Bos taurus Cullin-2 (CUL2) [Q08DE9]

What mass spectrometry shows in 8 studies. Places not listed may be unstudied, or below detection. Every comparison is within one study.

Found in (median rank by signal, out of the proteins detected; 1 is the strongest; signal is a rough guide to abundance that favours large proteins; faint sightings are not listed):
granulosa cells  rank 1200 of 4100 (1 study)
submandibular gland  rank 1100 of 3100 (1 study)
myoblasts  rank 1600 of 4800 (1 study)
arcuate nucleus  rank 1700 of 4300 (1 study)
anterior pituitary  rank 1600 of 3800 (1 study)
kidney  rank 2000 of 5200 (1 study)
blastocyst  rank 1600 of 2300 (1 study)
rumen epithelium  rank 1900 of 3000 (1 study)